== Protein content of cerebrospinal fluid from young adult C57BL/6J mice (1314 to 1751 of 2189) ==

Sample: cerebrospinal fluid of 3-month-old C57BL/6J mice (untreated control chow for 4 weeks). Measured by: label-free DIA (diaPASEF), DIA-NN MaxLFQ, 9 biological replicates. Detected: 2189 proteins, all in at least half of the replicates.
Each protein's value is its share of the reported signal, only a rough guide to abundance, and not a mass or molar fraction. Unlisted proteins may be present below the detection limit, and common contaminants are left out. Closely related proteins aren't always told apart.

Mgat3 (Beta-1,4-mannosyl-glycoprotein 4-beta-N-acetylglucosaminyltransferase): 39 ppm, found in 8 of 9; Golm2 (Protein GOLM2): 39 ppm; Lin7c (Protein lin-7 homolog C): 39 ppm, found in 8 of 9; Ybx1 (Y-box-binding protein 1): 39 ppm; Bcat1 (Branched-chain-amino-acid aminotransferase, cytosolic): 39 ppm; Emilin1 (EMILIN-1): 39 ppm; Naca (Nascent polypeptide-associated complex subunit alpha, muscle-specific form): 39 ppm; Arl8a (ADP-ribosylation factor-like protein 8A): 39 ppm; Txnl1 (Thioredoxin-like protein 1): 39 ppm; Cmpk1 (UMP-CMP kinase): 39 ppm; Rps27 (Small ribosomal subunit protein eS27): 39 ppm; Psmb7 (Proteasome subunit beta type-7): 39 ppm; Cdh10 (Cadherin-10): 39 ppm; Man1c1 (alpha-1,2-Mannosidase): 39 ppm; Epb41l2 (Band 4.1-like protein 2): 39 ppm; Ap2a1 (AP-2 complex subunit alpha-1): 39 ppm; Akap12 (A-kinase anchor protein 12): 39 ppm; Rps2 (Small ribosomal subunit protein uS5): 39 ppm; Ftl1 (Ferritin light chain 1): 39 ppm, found in 8 of 9; Ass1 (Argininosuccinate synthase): 38 ppm.
Hnrnpm (Heterogeneous nuclear ribonucleoprotein M): 38 ppm; Igkv6-32 (Immunoglobulin kappa variable 6-32): 38 ppm, found in 8 of 9; Serpina3g (Serine protease inhibitor A3G): 38 ppm, found in 5 of 9; Col5a2 (Collagen alpha-2(V) chain): 38 ppm; Rps13 (Small ribosomal subunit protein uS15): 38 ppm; Gpc6 (Glypican-6): 38 ppm, found in 8 of 9; Ptprt (Receptor-type tyrosine-protein phosphatase T): 38 ppm; Rps5 (Small ribosomal subunit protein uS7): 38 ppm; Actr2 (Actin-related protein 2): 38 ppm; Capns1 (Calpain small subunit 1): 38 ppm; Ighv6-6 (Immunoglobulin heavy variable 6-6): 38 ppm, found in 8 of 9; Mpi (Mannose-6-phosphate isomerase): 38 ppm; Adgrl2 (Adhesion G protein-coupled receptor L2): 38 ppm; Lmln (Leishmanolysin-like peptidase): 38 ppm; Igkv8-24 (Immunoglobulin kappa chain variable 8-24): 37 ppm; Ggct (Gamma-glutamylcyclotransferase): 37 ppm; Pdlim5 (PDZ and LIM domain protein 5): 37 ppm; Tmpo (Lamina-associated polypeptide 2, isoforms alpha/zeta): 37 ppm; Dnajc3 (DnaJ homolog subfamily C member 3): 37 ppm, found in 8 of 9; Ddx5 (Probable ATP-dependent RNA helicase DDX5): 37 ppm.
Siae (Sialate O-acetylesterase): 37 ppm; Cap1 (Adenylyl cyclase-associated protein 1): 37 ppm; Ighv5-9-1 (Immunoglobulin heavy variable 5-9-1): 37 ppm; Gba1 (Lysosomal acid glucosylceramidase): 37 ppm; Thbd (Thrombomodulin): 37 ppm; Psmb4 (Proteasome subunit beta type-4): 37 ppm, found in 8 of 9; Hspa9 (Stress-70 protein, mitochondrial): 37 ppm; Apeh (Acylamino-acid-releasing enzyme): 37 ppm; Sema6b (Semaphorin-6B): 37 ppm; Rpl26 (Large ribosomal subunit protein uL24): 37 ppm; Apobec2 (C->U-editing enzyme APOBEC-2): 36 ppm, found in 6 of 9; Arpc3 (Actin-related protein 2/3 complex subunit 3): 36 ppm; Ppp5c (Serine/threonine-protein phosphatase 5): 36 ppm; Slc25a5 (ADP/ATP translocase 2): 36 ppm; Lmna (Prelamin-A/C): 36 ppm, found in 7 of 9; Rps9 (Small ribosomal subunit protein uS4): 36 ppm; Ppp3ca (Protein phosphatase 3 catalytic subunit alpha): 36 ppm; Bche (Cholinesterase): 36 ppm; Pa2g4 (Proliferation-associated protein 2G4): 36 ppm; As3mt (Arsenite methyltransferase): 36 ppm, found in 8 of 9.
Anxa6 (Annexin A6): 36 ppm; Ppa1 (Inorganic pyrophosphatase): 36 ppm; Ap2a2 (AP-2 complex subunit alpha-2): 36 ppm; Nrg3 (Pro-neuregulin-3, membrane-bound isoform): 36 ppm, found in 7 of 9; Slc25a4 (ADP/ATP translocase 1): 36 ppm; Nt5c (5'(3')-deoxyribonucleotidase, cytosolic type): 35 ppm; Rbmx (RNA-binding motif protein, X chromosome): 35 ppm; Rps15a (Small ribosomal subunit protein uS8): 35 ppm; Apof (Apolipoprotein F): 35 ppm; B4galnt1 (Beta-1,4 N-acetylgalactosaminyltransferase 1): 35 ppm; Notch3 (Neurogenic locus notch homolog protein 3): 35 ppm; Lrrtm2 (Leucine-rich repeat transmembrane neuronal protein 2): 35 ppm; Psmb1 (Proteasome subunit beta type-1): 35 ppm; Pafah1b1 (Platelet-activating factor acetylhydrolase IB subunit beta): 35 ppm; Mbl2 (Mannose-binding protein C): 35 ppm; Retnlg (Resistin-like gamma): 35 ppm; Vwa7 (von Willebrand factor A domain-containing protein 7): 35 ppm; Ppp1r7 (Protein phosphatase 1 regulatory subunit 7): 35 ppm; Rpl36 (Large ribosomal subunit protein eL36): 35 ppm; St3gal6 (Type 2 lactosamine alpha-2,3-sialyltransferase): 35 ppm.
Inmt (Indolethylamine N-methyltransferase): 35 ppm, found in 7 of 9; Hnmt (Histamine N-methyltransferase): 35 ppm; Pls3 (Plastin-3): 35 ppm; Mansc1 (MANSC domain-containing protein 1): 35 ppm; Ccl8 (C-C motif chemokine 8): 35 ppm, found in 7 of 9; Dbh (Dopamine beta-hydroxylase): 35 ppm; Lrfn2 (Leucine-rich repeat and fibronectin type-III domain-containing protein 2): 34 ppm; Tinagl1 (Tubulointerstitial nephritis antigen-like): 34 ppm; Sema3c (Semaphorin-3C): 34 ppm; Arpc2 (Actin-related protein 2/3 complex subunit 2): 34 ppm; Anp32b (Acidic leucine-rich nuclear phosphoprotein 32 family member B): 34 ppm, found in 7 of 9; Rpl27 (Large ribosomal subunit protein eL27): 34 ppm, found in 8 of 9; Q91V76 (Ester hydrolase C11orf54 homolog): 34 ppm; Angptl2 (Angiopoietin-related protein 2): 34 ppm; Apob (Apolipoprotein B-100): 34 ppm; Dnase1 (Deoxyribonuclease-1): 34 ppm; Cct2 (T-complex protein 1 subunit beta): 34 ppm; Kctd12 (BTB/POZ domain-containing protein KCTD12): 34 ppm; Tmem106b (Transmembrane protein 106B): 34 ppm, found in 8 of 9; Podn (Podocan): 34 ppm.
Neu1 (Sialidase-1): 34 ppm; H2ac4/H2ac6/H2ac7/… (Histone H2A type 1-B): 34 ppm; Rps20 (Small ribosomal subunit protein uS10): 34 ppm; Actr3 (Actin-related protein 3): 34 ppm; Serpinb9 (Leukocyte elastase inhibitor): 34 ppm; Aco1 (Cytoplasmic aconitate hydratase): 34 ppm; Ptprr (Receptor-type tyrosine-protein phosphatase R): 34 ppm; Slc12a5 (Solute carrier family 12 member 5): 34 ppm; Copb2 (Coatomer subunit beta'): 34 ppm; Pxdn (Peroxidasin homolog): 34 ppm, found in 7 of 9; Rpl24 (Large ribosomal subunit protein eL24): 34 ppm; Anxa3 (Annexin A3): 34 ppm; G6pdx (Glucose-6-phosphate 1-dehydrogenase X): 34 ppm; Atrn (Attractin): 34 ppm; Gstt1 (Glutathione S-transferase theta-1): 33 ppm; Cat (Catalase): 33 ppm; Eif1 (Eukaryotic translation initiation factor 1): 33 ppm; Dpysl3 (Dihydropyrimidinase-related protein 3): 33 ppm; Glycam1 (Glycosylation-dependent cell adhesion molecule 1): 33 ppm, found in 8 of 9; Gbp2 (Guanylate-binding protein 2): 33 ppm.
Aars1 (Alanine--tRNA ligase, cytoplasmic): 33 ppm; Srsf1 (Serine/arginine-rich splicing factor 1): 33 ppm; Clstn2 (Calsyntenin-2): 33 ppm; Il6ra (Interleukin-6 receptor subunit alpha): 33 ppm, found in 8 of 9; Vat1 (Synaptic vesicle membrane protein VAT-1 homolog): 33 ppm; Rpl18a (Large ribosomal subunit protein eL20): 33 ppm; Eloc (Elongin-C): 33 ppm; Erp29 (Endoplasmic reticulum resident protein 29): 33 ppm, found in 7 of 9; Snx2 (Sorting nexin-2): 33 ppm; Adam19 (Disintegrin and metalloproteinase domain-containing protein 19): 33 ppm; Ppp1cb (Serine/threonine-protein phosphatase PP1-beta catalytic subunit): 33 ppm; Gstt3 (Glutathione S-transferase theta-3): 33 ppm; Pmm2 (Phosphomannomutase 2): 33 ppm; Igkv6-20 (Immunoglobulin kappa variable 6-20): 33 ppm, found in 8 of 9; Ighv9-2 (Immunoglobulin heavy variable V9-2): 33 ppm; Ap1b1 (AP-1 complex subunit beta-1): 33 ppm; Flna (Filamin-A): 33 ppm; Rpl34 (Large ribosomal subunit protein eL34): 33 ppm; Cpm (Carboxypeptidase M): 33 ppm; Sema3g (Semaphorin-3G): 33 ppm.
Sumo1 (Small ubiquitin-related modifier 1): 33 ppm; Acly (ATP-citrate synthase): 33 ppm; Rps11 (Small ribosomal subunit protein uS17): 33 ppm, found in 8 of 9; Psme2 (Proteasome activator complex subunit 2): 32 ppm; Idua (Alpha-L-iduronidase): 32 ppm; Hspa2 (Heat shock-related 70 kDa protein 2): 32 ppm, found in 7 of 9; Anpep (Aminopeptidase N): 32 ppm; Pcnp (PEST proteolytic signal-containing nuclear protein): 32 ppm; Prrg1 (Proline rich Gla (G-carboxyglutamic acid) 1): 32 ppm; Arpc1b (Actin-related protein 2/3 complex subunit 1B): 32 ppm; Tnfrsf19 (Tumor necrosis factor receptor superfamily member 19): 32 ppm; Cnpy2 (Protein canopy homolog 2): 32 ppm; Nans (N-acetylneuraminate-9-phosphate synthase): 32 ppm; Inpp1 (Inositol polyphosphate 1-phosphatase): 32 ppm; Tac3 (Tachykinin-3): 32 ppm; Nap1l1 (Nucleosome assembly protein 1-like 1): 32 ppm; Creg2 (Protein CREG2): 32 ppm; Lgals3 (Galectin-3): 32 ppm; Rpl27a (Large ribosomal subunit protein uL15): 32 ppm; Rab10 (Ras-related protein Rab-10): 32 ppm.
Rab1b (Ras-related protein Rab-1B): 32 ppm, found in 7 of 9; Nqo1 (NAD(P)H dehydrogenase [quinone] 1): 32 ppm; Igkv19-93 (Immunoglobulin kappa chain variable 19-93): 32 ppm; Nono (Non-POU domain-containing octamer-binding protein): 32 ppm, found in 7 of 9; Pgm3 (Phosphoacetylglucosamine mutase): 32 ppm; Qprt (Nicotinate-nucleotide pyrophosphorylase [carboxylating]): 32 ppm; Ighv10-3 (Immunoglobulin heavy variable V10-3): 32 ppm; Ccdc126 (Coiled-coil domain-containing protein 126): 31 ppm; Ptgr1 (Prostaglandin reductase 1): 31 ppm; Srm (Spermidine synthase): 31 ppm; Rpl7 (Large ribosomal subunit protein uL30): 31 ppm; Stx7 (Syntaxin-7): 31 ppm; QNG1 (Queuosine 5'-phosphate N-glycosylase/hydrolase): 31 ppm; Ppt2 (Lysosomal thioesterase PPT2): 31 ppm, found in 8 of 9; Rpl30 (Large ribosomal subunit protein eL30): 31 ppm; Ptk7 (Inactive tyrosine-protein kinase 7): 31 ppm; Csmd2 (CUB and Sushi multiple domains 2): 31 ppm; Hnrnpr (Heterogeneous nuclear ribonucleoprotein R): 31 ppm; Prkar1a (cAMP-dependent protein kinase type I-alpha regulatory subunit): 31 ppm; Pcdhgb5 (Protocadherin gamma B5): 31 ppm.
Lrp1b (Low-density lipoprotein receptor-related protein 1B): 31 ppm; Uap1l1 (UDP-N-acetylhexosamine pyrophosphorylase-like protein 1): 31 ppm; Gja1 (Gap junction alpha-1 protein): 31 ppm, found in 7 of 9; Igkv12-46 (Immunoglobulin kappa variable 12-46): 31 ppm; Glud1 (Glutamate dehydrogenase 1, mitochondrial): 31 ppm, found in 8 of 9; Vmo1 (Vitelline membrane outer layer protein 1 homolog): 31 ppm; Ezr (Ezrin): 31 ppm; Idh2 (Isocitrate dehydrogenase [NADP], mitochondrial): 31 ppm, found in 6 of 9; Gnb1 (Guanine nucleotide-binding protein G(I)/G(S)/G(T) subunit beta-1): 31 ppm; Capn2 (Calpain-2 catalytic subunit): 31 ppm; Cct8 (T-complex protein 1 subunit theta): 30 ppm; Dcps (m7GpppX diphosphatase): 30 ppm, found in 8 of 9; Asrgl1 (Isoaspartyl peptidase/L-asparaginase): 30 ppm; Crk (Adapter molecule crk): 30 ppm; Hagh (Hydroxyacylglutathione hydrolase, mitochondrial): 30 ppm; Sulf2 (Extracellular sulfatase Sulf-2): 30 ppm, found in 7 of 9; Sell (L-selectin): 30 ppm; Scn2b (Sodium channel regulatory subunit beta-2): 30 ppm; Icam1 (Intercellular adhesion molecule 1): 30 ppm; Rpl31 (Large ribosomal subunit protein eL31): 30 ppm.
Psma2 (Proteasome subunit alpha type-2): 30 ppm; Pdgfrl (Platelet-derived growth factor receptor-like protein): 30 ppm; Erbb4 (Receptor tyrosine-protein kinase erbB-4): 30 ppm; Add1 (Alpha-adducin): 30 ppm; Dsg2 (Desmoglein-2): 30 ppm; Myh9 (Myosin-9): 30 ppm; Stc2 (Stanniocalcin-2): 30 ppm; Matn2 (Matrilin-2): 30 ppm; Map4 (Microtubule-associated protein 4): 30 ppm; Cct4 (T-complex protein 1 subunit delta): 30 ppm; C1ql1 (C1q-related factor): 30 ppm; Rpl22 (Large ribosomal subunit protein eL22): 30 ppm; Arl3 (ADP-ribosylation factor-like protein 3): 30 ppm; Carhsp1 (Calcium-regulated heat stable protein 1): 30 ppm, found in 8 of 9; Abracl (Costars family protein ABRACL): 30 ppm; Ajap1 (Adherens junction-associated protein 1): 30 ppm; Notch1 (Neurogenic locus notch homolog protein 1): 30 ppm; Ephb3 (Ephrin type-B receptor 3): 29 ppm; Txndc5 (Thioredoxin domain-containing protein 5): 29 ppm; Atf6b (Cyclic AMP-dependent transcription factor ATF-6 beta): 29 ppm.
Actr1b (Beta-centractin): 29 ppm, found in 8 of 9; Pcdhga4 (Protocadherin gamma-A4): 29 ppm, found in 8 of 9; Psmb3 (Proteasome subunit beta type-3): 29 ppm; Gsto1 (Glutathione S-transferase omega-1): 29 ppm; Galk1 (Galactokinase): 29 ppm; Serpina3c (Serine protease inhibitor A3C): 29 ppm; Fam234b (Protein FAM234B): 29 ppm; Crim1 (Cysteine-rich motor neuron 1 protein): 29 ppm; Kpnb1 (Importin subunit beta-1): 29 ppm; Cd81 (CD81 antigen): 29 ppm; Amph (Amphiphysin): 29 ppm; Ggact (Gamma-glutamylaminecyclotransferase): 29 ppm, found in 8 of 9; Snrpg (Small nuclear ribonucleoprotein G): 29 ppm, found in 8 of 9; Lypla1 (Acyl-protein thioesterase 1): 29 ppm, found in 8 of 9; Hadh (Hydroxyacyl-coenzyme A dehydrogenase, mitochondrial): 29 ppm, found in 7 of 9; Cand1 (Cullin-associated NEDD8-dissociated protein 1): 29 ppm; Csad (Cysteine sulfinic acid decarboxylase): 29 ppm; Gstt2 (Glutathione S-transferase theta-2): 29 ppm; Slc12a2 (Solute carrier family 12 member 2): 29 ppm; Acp6 (Lysophosphatidic acid phosphatase type 6): 29 ppm.
Nsfl1c (NSFL1 cofactor p47): 29 ppm; Glrx3 (Glutaredoxin-3): 29 ppm; Elob (Elongin-B): 29 ppm; Vwa5a (von Willebrand factor A domain-containing protein 5A): 29 ppm; Vps35 (Vacuolar protein sorting-associated protein 35): 29 ppm; Naxd (ATP-dependent (S)-NAD(P)H-hydrate dehydratase): 29 ppm; Timp3 (Metalloproteinase inhibitor 3): 29 ppm; Epha5 (Ephrin type-A receptor 5): 29 ppm; Hnrnpl (Heterogeneous nuclear ribonucleoprotein L): 29 ppm; Fh (Fumarate hydratase, mitochondrial): 28 ppm; Timp4 (Metalloproteinase inhibitor 4): 28 ppm; Nudc (Nuclear migration protein nudC): 28 ppm; Atp6v1b2 (V-type proton ATPase subunit B, brain isoform): 28 ppm; Ruvbl1 (RuvB-like 1): 28 ppm, found in 7 of 9; Olfml2b (Olfactomedin-like protein 2B): 28 ppm; Oxr1 (Oxidation resistance protein 1): 28 ppm; Uggt1 (UDP-glucose:glycoprotein glucosyltransferase 1): 28 ppm, found in 5 of 9; Loxl1 (Lysyl oxidase homolog 1): 28 ppm; Hdlbp (Vigilin): 28 ppm, found in 8 of 9; Fat1 (FAT atypical cadherin 1): 28 ppm.
S100a4 (Protein S100-A4): 28 ppm, found in 7 of 9; Stx1b (Syntaxin-1B): 28 ppm; Col11a2 (Collagen alpha-2(XI) chain): 28 ppm; Cyrib (CYFIP-related Rac1 interactor B): 28 ppm; Mapk3 (Mitogen-activated protein kinase 3): 28 ppm; Dmp1 (Dentin matrix acidic phosphoprotein 1): 28 ppm; Ahcyl1 (S-adenosylhomocysteine hydrolase-like protein 1): 28 ppm, found in 8 of 9; Pcdh19 (Protocadherin-19): 28 ppm; Eef1a2 (Elongation factor 1-alpha 2): 28 ppm, found in 7 of 9; Col4a1 (Collagen alpha-1(IV) chain): 28 ppm; Cryab (Alpha-crystallin B chain): 27 ppm, found in 6 of 9; Rab6a (Ras-related protein Rab-6A): 27 ppm; Rpl7a (Large ribosomal subunit protein eL8): 27 ppm; Glg1 (Golgi apparatus protein 1): 27 ppm; Igf2r (Cation-independent mannose-6-phosphate receptor): 27 ppm; Crkl (Crk-like protein): 27 ppm; Adamtsl1 (ADAMTS-like protein 1): 27 ppm; Rpl6 (Large ribosomal subunit protein eL6): 27 ppm; Plxnb3 (Plexin-B3): 27 ppm; Gnai2 (Guanine nucleotide-binding protein G(i) subunit alpha-2): 27 ppm.
Rdx (Radixin): 27 ppm; Fstl3 (Follistatin-related protein 3): 27 ppm, found in 8 of 9; Il1r2 (Interleukin-1 receptor type 2): 27 ppm; Galnt10 (Polypeptide N-acetylgalactosaminyltransferase 10): 27 ppm; Cct3 (T-complex protein 1 subunit gamma): 27 ppm; Q3UST5 (UPF0764 protein C16orf89 homolog): 27 ppm; Rnase1 (Ribonuclease pancreatic): 27 ppm, found in 6 of 9; Phgdh (D-3-phosphoglycerate dehydrogenase): 27 ppm; Pcdhb9 (Protocadherin beta 9): 27 ppm; Txnrd1 (Thioredoxin reductase 1, cytoplasmic): 27 ppm; Saa1 (Serum amyloid A-1 protein): 27 ppm, found in 8 of 9; Ppid (Peptidyl-prolyl cis-trans isomerase D): 27 ppm, found in 8 of 9; Gas1 (Growth arrest-specific protein 1): 27 ppm; Rps23 (Small ribosomal subunit protein uS12): 27 ppm; Gnptab (N-acetylglucosamine-1-phosphotransferase subunits alpha/beta): 26 ppm, found in 7 of 9; Fkbp4 (Peptidyl-prolyl cis-trans isomerase FKBP4): 26 ppm; Ide (Insulin-degrading enzyme): 26 ppm, found in 8 of 9; Mat2a (S-adenosylmethionine synthase isoform type-2): 26 ppm; Pura (Transcriptional activator protein Pur-alpha): 26 ppm; Cct7 (T-complex protein 1 subunit eta): 26 ppm, found in 8 of 9.
Mst1 (Hepatocyte growth factor-like protein): 26 ppm; Dipk2b (Divergent protein kinase domain 2B): 26 ppm; Clec11a (C-type lectin domain family 11 member A): 26 ppm; Map1lc3b (Microtubule-associated protein 1 light chain 3 beta): 26 ppm; Tpst1 (Protein-tyrosine sulfotransferase 1): 26 ppm; Slit1 (Slit homolog 1 protein): 26 ppm, found in 7 of 9; Pappa2 (Pappalysin 2): 26 ppm; Erh (Enhancer of rudimentary homolog): 26 ppm, found in 6 of 9; Sfn (14-3-3 protein sigma): 26 ppm, found in 7 of 9; Phb1 (Prohibitin 1): 26 ppm, found in 7 of 9; Mfrp (Membrane frizzled-related protein): 26 ppm; Syn1 (Synapsin-1): 26 ppm; Rplp2 (Large ribosomal subunit protein P2): 26 ppm; Dpp6 (A-type potassium channel modulatory protein DPP6): 26 ppm; Rpl28 (Large ribosomal subunit protein eL28): 26 ppm, found in 8 of 9; Loxl3 (Lysyl oxidase homolog 3): 26 ppm; Chad (Chondroadherin): 26 ppm; Serpina3j (Serine (or cysteine) peptidase inhibitor, clade A (alpha-1 antiproteinase, antitrypsin), member 3J): 26 ppm, found in 7 of 9; Etfa (Electron transfer flavoprotein subunit alpha, mitochondrial): 26 ppm, found in 7 of 9; Mthfd1 (C-1-tetrahydrofolate synthase, cytoplasmic): 26 ppm.
Pfdn5 (Prefoldin subunit 5): 26 ppm; Arsk (Arylsulfatase K): 26 ppm; Emc10 (ER membrane protein complex subunit 10): 26 ppm; Pcdhac2 (Protocadherin alpha C2): 25 ppm; Slit3 (Slit homolog 3 protein): 25 ppm, found in 5 of 9; Mfap2 (Microfibrillar-associated protein 2): 25 ppm, found in 8 of 9; Col16a1 (Collagen alpha-1(XVI) chain): 25 ppm, found in 8 of 9; Pxylp1 (2-phosphoxylose phosphatase 1): 25 ppm; Vsnl1 (Visinin-like protein 1): 25 ppm; Ttc38 (Tetratricopeptide repeat protein 38): 25 ppm; Cela2a (Chymotrypsin-like elastase family member 2A): 25 ppm, found in 7 of 9; Cplx1 (Complexin-1): 25 ppm, found in 8 of 9; Ifit3 (Interferon-induced protein with tetratricopeptide repeats 3): 25 ppm; Ak2 (Adenylate kinase 2, mitochondrial): 25 ppm; Cdh20 (Cadherin-20): 25 ppm; Rcn1 (Reticulocalbin-1): 25 ppm, found in 7 of 9; Adgrg1 (Adhesion G-protein coupled receptor G1): 25 ppm; Rpl32 (Large ribosomal subunit protein eL32): 25 ppm; Galm (Galactose mutarotase): 25 ppm; Nccrp1 (F-box only protein 50): 25 ppm, found in 6 of 9.
Tmem25 (Transmembrane protein 25): 25 ppm, found in 5 of 9; Tbcb (Tubulin-folding cofactor B): 25 ppm; Nudt2 (Bis(5'-nucleosyl)-tetraphosphatase [asymmetrical]): 25 ppm; Ubqln1 (Ubiquilin-1): 25 ppm; Acaa2 (3-ketoacyl-CoA thiolase, mitochondrial): 25 ppm, found in 6 of 9; Scube2 (Signal peptide, CUB and EGF-like domain-containing protein 2): 25 ppm; P03976 (Ig kappa chain V-II region 17S29.1): 24 ppm, found in 6 of 9; Robo2 (Roundabout homolog 2): 24 ppm; Nhlrc3 (NHL repeat-containing protein 3): 24 ppm; Vat1l (Synaptic vesicle membrane protein VAT-1 homolog-like): 24 ppm, found in 7 of 9; Acy3 (N-acyl-aromatic-L-amino acid amidohydrolase (carboxylate-forming)): 24 ppm, found in 5 of 9; Xpnpep1 (Xaa-Pro aminopeptidase 1): 24 ppm; Atf6 (Cyclic AMP-dependent transcription factor ATF-6 alpha): 24 ppm; Adprs (ADP-ribosylhydrolase ARH3): 24 ppm, found in 8 of 9; Rbbp4 (Histone-binding protein RBBP4): 24 ppm; Blvra (Biliverdin reductase A): 24 ppm; Galc (Galactocerebrosidase): 24 ppm; Renbp (N-acylglucosamine 2-epimerase): 24 ppm; Ewsr1 (RNA-binding protein EWS): 24 ppm; Lgalsl (Galectin-related protein): 24 ppm.
Atp1b3 (Sodium/potassium-transporting ATPase subunit beta-3): 24 ppm, found in 8 of 9; Colec11 (Collectin-11): 24 ppm, found in 8 of 9; Dnajb11 (DnaJ homolog subfamily B member 11): 24 ppm; Adsl (Adenylosuccinate lyase): 24 ppm; Itgb1 (Integrin beta-1): 24 ppm; Arl8b (ADP-ribosylation factor-like protein 8B): 24 ppm; Angpt2 (Angiopoietin-2): 24 ppm, found in 7 of 9; Rps26 (Small ribosomal subunit protein eS26): 24 ppm; Rpl3 (Large ribosomal subunit protein uL3): 24 ppm; Galnt4 (Polypeptide N-acetylgalactosaminyltransferase 4): 24 ppm; Cnn3 (Calponin-3): 24 ppm; Pcdhgb2 (Protocadherin gamma B2): 24 ppm; Rab18 (Ras-related protein Rab-18): 24 ppm; Anxa1 (Annexin A1): 24 ppm; Cryz (Quinone oxidoreductase): 23 ppm; Spp2 (Secreted phosphoprotein 24): 23 ppm; Prmt1 (Protein arginine N-methyltransferase 1): 23 ppm; Ephb4 (Ephrin type-B receptor 4): 23 ppm; Vwc2l (von Willebrand factor C domain-containing protein 2-like): 23 ppm, found in 8 of 9; Ntrk1 (High affinity nerve growth factor receptor): 23 ppm.
Paics (Bifunctional phosphoribosylaminoimidazole carboxylase/phosphoribosylaminoimidazole succinocarboxamide synthetase): 23 ppm; Emilin2 (EMILIN-2): 23 ppm; Cttn (Src substrate cortactin): 23 ppm; Adss2 (Adenylosuccinate synthetase isozyme 2): 23 ppm, found in 8 of 9; Flrt3 (Leucine-rich repeat transmembrane protein FLRT3): 23 ppm, found in 5 of 9; Gpd1l (Glycerol-3-phosphate dehydrogenase 1-like protein): 23 ppm, found in 8 of 9; Septin7 (Septin-7): 23 ppm; Igkv8-19 (Immunoglobulin kappa variable 8-19): 23 ppm, found in 7 of 9; Pdlim1 (PDZ and LIM domain protein 1): 23 ppm, found in 8 of 9; Vps29 (Vacuolar protein sorting-associated protein 29): 23 ppm; Acat2 (Acetyl-CoA acetyltransferase, cytosolic): 23 ppm; Fam171a1 (Family with sequence similarity 171, member A1): 23 ppm; Ehd1 (EH domain-containing protein 1): 23 ppm, found in 8 of 9; Lrig2 (Leucine-rich repeats and immunoglobulin-like domains protein 2): 23 ppm; Cbx1 (Chromobox protein homolog 1): 23 ppm, found in 6 of 9; Acadl (Long-chain specific acyl-CoA dehydrogenase, mitochondrial): 23 ppm, found in 7 of 9; Enpp4 (Bis(5'-adenosyl)-triphosphatase enpp4): 23 ppm; Pcp4l1 (Purkinje cell protein 4-like protein 1): 23 ppm, found in 7 of 9; Rps24 (Small ribosomal subunit protein eS24): 23 ppm; Eif4g1 (Eukaryotic translation initiation factor 4 gamma 1): 23 ppm.
Lama5 (Laminin subunit alpha-5): 23 ppm; Tln1 (Talin-1): 23 ppm; Tagln (Transgelin): 23 ppm; Dctn2 (Dynactin subunit 2): 22 ppm; Thop1 (Thimet oligopeptidase): 22 ppm; Dgcr2 (Integral membrane protein DGCR2/IDD): 22 ppm; Tpd52 (Tumor protein D52): 22 ppm; Tcp1 (T-complex protein 1 subunit alpha): 22 ppm; Crh (Corticoliberin): 22 ppm, found in 8 of 9; Ca1 (Carbonic anhydrase 1): 22 ppm, found in 8 of 9; Acy1 (Aminoacylase-1): 22 ppm; Mylk (Myosin light chain kinase, smooth muscle): 22 ppm, found in 8 of 9; Ntrk3 (NT-3 growth factor receptor): 22 ppm, found in 8 of 9; Acot7 (Cytosolic acyl coenzyme A thioester hydrolase): 22 ppm; Acot5 (Acyl-coenzyme A thioesterase 5): 22 ppm, found in 8 of 9; Pcdhgb6 (Protocadherin gamma B6): 22 ppm; Igkv4-53 (Immunoglobulin kappa variable 4-53): 22 ppm; Rpl9 (Large ribosomal subunit protein uL6): 22 ppm; Pcna (Proliferating cell nuclear antigen): 22 ppm; Vapa (Vesicle-associated membrane protein-associated protein A): 22 ppm.
Cmpk2 (UMP-CMP kinase 2, mitochondrial): 22 ppm; Pla2g3 (Group 3 secretory phospholipase A2): 22 ppm; Prss35 (Inactive serine protease 35): 22 ppm, found in 8 of 9; Epb41l3 (Band 4.1-like protein 3): 22 ppm, found in 8 of 9; B3galnt1 (UDP-GalNAc:beta-1,3-N-acetylgalactosaminyltransferase 1): 22 ppm, found in 8 of 9; Sars1 (Serine--tRNA ligase, cytoplasmic): 22 ppm; Myl12b (Myosin regulatory light chain 12B): 22 ppm, found in 8 of 9; Pld4 (5'-3' exonuclease PLD4): 22 ppm, found in 8 of 9; St8sia1 (Alpha-N-acetylneuraminide alpha-2,8-sialyltransferase): 22 ppm; Prdx3 (Thioredoxin-dependent peroxide reductase, mitochondrial): 22 ppm; Lypd6 (Ly6/PLAUR domain-containing protein 6): 22 ppm, found in 5 of 9; Gal (Galanin peptides): 22 ppm; Pla1a (Phospholipase A1 member A): 21 ppm, found in 7 of 9; Ahsa1 (Activator of 90 kDa heat shock protein ATPase homolog 1): 21 ppm, found in 8 of 9; Cdh22 (Cadherin-22): 21 ppm, found in 8 of 9; Cntnap3 (Contactin associated protein-like 3): 21 ppm, found in 7 of 9; Adam15 (Disintegrin and metalloproteinase domain-containing protein 15): 21 ppm; Aldob (Fructose-bisphosphate aldolase B): 21 ppm.